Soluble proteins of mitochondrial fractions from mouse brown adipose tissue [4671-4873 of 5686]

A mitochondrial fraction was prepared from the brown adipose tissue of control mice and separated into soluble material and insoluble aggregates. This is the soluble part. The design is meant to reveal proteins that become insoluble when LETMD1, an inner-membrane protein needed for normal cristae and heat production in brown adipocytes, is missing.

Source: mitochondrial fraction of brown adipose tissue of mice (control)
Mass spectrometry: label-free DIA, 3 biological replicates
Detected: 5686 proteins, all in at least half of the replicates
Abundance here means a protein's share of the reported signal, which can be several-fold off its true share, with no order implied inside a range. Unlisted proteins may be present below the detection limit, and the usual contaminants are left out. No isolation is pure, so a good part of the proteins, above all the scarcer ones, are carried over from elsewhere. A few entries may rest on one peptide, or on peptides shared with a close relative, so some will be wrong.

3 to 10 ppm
Abca6 [Q8K441]
Abi2 [P62484]
Acsm5 [Q8BGA8]
Adsl [P54822]
Akap7 [Q7TN79]
Aldh16a1 [Q571I9]
Alg14 [Q9D081]
Ankrd27 [Q3UMR0]
Ano8 [Q6PB70]
Arhgap31 [A6X8Z5]
Arl5a [Q80ZU0]
Arpc1a [Q9R0Q6]
Atg16l1 [Q8C0J2]
Atl1 [Q8BH66]
Atp11b [Q6DFW5]
Atraid [Q6PGD0]
Aven [Q9D9K3]
B3galt6 [Q91Z92]
Baiap2 [Q8BKX1]
Bola3 [Q8CEI1]
Brap [Q99MP8]
Bst1 [A0A0R4J190]
Btf3 [Q64152]
Bub3 [Q9WVA3]
Bud31 [Q6PGH1]
Cacnb1 [A2A542]
Cavin4 [A2AMM0]
Cd209f [D3Z1H5]
Cd63 [P41731]
Cdc34 [Q8CFI2]
Cebpb [P28033]
Cfi [Q61129]
Ciapin1 [Q8WTY4]
Clcn7 [O70496]
Col5a3 [Q9JLI2]
Commd8 [Q9CZG3]
Crkl [P47941]
Cutc [Q9D8X1]
Dazap1 [Q9JII5]
Ddx42 [Q810A7]
Dennd10 [Q9D8N2]
Dennd5a [Q6PAL8]
Dhrs9 [Q58NB6]
Dip2c [B2RQ71]
Dock11 [A2AF47]
Ear1 [P97426]
Eef1e1 [Q9D1M4]
Eri3 [Q8C460]
Extl3 [Q9WVL6]
Fcgr1 [P26151]
Fez2 [Q6TYB5]
Gab1 [Q9QYY0]
Gamt [O35969]
Gar1 [Q9CY66]
Gbp6 [A0A0G2JDV3]
Glyctk [A0A0R4J1H2]
Grk5 [Q8VEB1]
Gspt1 [Q8R050]
Gtf2i [Q9ESZ8]
Gtpbp3 [Q923K4]
Gucy1a2 [F8VQK3]
H1-1 [P43275]
H2-Q7 [P14429]
H2az1/H2az2 [P0C0S6]
Hectd1 [Q69ZR2]
Hyal2 [O35632]
Igkv1-135 [A0A0B4J1H7]
Il1rap [Q61730]
Inmt [P40936]
Inpp5f [Q8CDA1]
Ipo7 [Q9EPL8]
Irak1 [Q62406]
Irak3 [Q8K4B2]
Itgb3 [O54890]
Jak2 [Q62120]
Jmy [Q9QXM1]
Keap1 [Q9Z2X8]
Kidins220 [A0A1Y7VME9]
Kifc3 [O35231]
Kpna6 [O35345]
Lama5 [Q61001]
Lancl1 [O89112]
Lancl2 [Q9JJK2]
Lemd3 [Q9WU40]
Lipo3 [Q3UT41]
Lpcat1 [Q3TFD2]
Lrrfip2 [Q91WK0]
Magoh [P61327]
Map2k7 [Q8CE90]
Map3k20 [Q9ESL4]
Map3k6 [Q9WTR2]
Mcl1 [P97287]
Mcrip1 [Q3UGS4]
Mecp2 [Q9Z2D6]
Mfsd10 [Q9D2V8]
Mib2 [Q8R516]
Mical1 [Q8VDP3]
Micall1 [Q8BGT6]
Mindy1 [Q76LS9]
Minpp1 [Q9Z2L6]
Mprip [P97434]
Mrto4 [Q9D0I8]
Mst1r [Q62190]
Myh1 [Q5SX40]
Myh14 [Q6URW6]
Myl12a [Q6ZWQ9]
Myo1e [E9Q634]
Myo1g [Q5SUA5]
Nadk [P58058]
Ncf4 [P97369]
Nfkb1 [P25799]
Nod1 [Q8BHB0]
Nus1 [Q99LJ8]
Optn [Q8K3K8]
Paf1 [Q8K2T8]
Paip1 [Q8VE62]
Papss1 [Q60967]
Parp12 [Q8BZ20]
Pds5a [Q6A026]
Pdzd7 [E9Q9W7]
Peds1 [Q99LQ7]
Pex26 [Q8BGI5]
Pfas [Q5SUR0]
Phkg2 [Q9DB30]
Plekhm1 [Q7TSI1]
Polr1c [P52432]
Prr5 [Q812A5]
Psmb5 [O55234]
Ptgfrn [Q9WV91]
Ptrh1 [Q8BW00]
Pum1 [Q80U78]
Qsox1 [Q8BND5]
Rab31 [Q921E2]
Rab4a [P56371]
Rai14 [Q9EP71]
Raph1 [F2Z3U3]
Rarres2 [Q9DD06]
Rbbp4 [Q60972]
Rbm47 [Q91WT8]
Rbx1 [P62878]
Reps1 [O54916]
Rgs10 [Q9CQE5]
Rpp30 [O88796]
Rsl1d1 [Q8BVY0]
Sec24a [A2AA71]
Sema4b [Q62179]
Serinc1 [Q9QZI8]
Serpina3m [Q03734]
Serpinb9 [O08797]
Serpind1 [P49182]
Sf3b3 [Q921M3]
Sft2d2 [Q8VD57]
Slc25a29 [Q8BL03]
Slc38a9 [Q8BGD6]
Slc4a7 [A0A286YCS4]
Slc7a10 [P63115]
Smad2 [Q62432]
Smdt1 [Q9DB10]
Smu1 [Q3UKJ7]
Snrnp200 [Q6P4T2]
Snx10 [Q9CWT3]
Spast [Q9QYY8]
Src [P05480]
Srpk1 [O70551]
Srsf9 [Q9D0B0]
Stam2 [O88811]
Stim2 [P83093]
Stk38l [Q7TSE6]
Stradb [Q8K4T3]
Syn2 [Q64332]
Tars3 [Q8BLY2]
Tbc1d10b [Q8BHL3]
Tcp11l1 [Q8BTG3]
Tek [Q02858]
Tfb1m [Q8JZM0]
Thop1 [Q8C1A5]
Tiprl [Q8BH58]
Tmcc1 [Q69ZZ6]
Tmed3 [Q78IS1]
Tnrc6b [Q8BKI2]
Top1 [Q04750]
Top2b [Q64511]
Tpbgl [Q8C013]
Tra2b [P62996]
Trappc2l [Q9JME7]
Trim32 [Q8CH72]
Trmt5 [Q9D0C4]
Trpm4 [Q7TN37]
Tsen34 [Q8BMZ5]
Tsku [Q8CBR6]
Tusc2 [Q9WVF8]
Tyk2 [Q9R117]
Ublcp1 [Q8BGR9]
Uchl5 [Q9WUP7]
Ugdh [O70475]
Ulk1 [O70405]
Unc119b [Q8C4B4]
Usp14 [Q9JMA1]
Vps13b [Q80TY5]
Wdfy3 [Q6VNB8]
Xpo7 [Q9EPK7]
Xrcc5 [P27641]
Zfyve27 [Q3TXX3]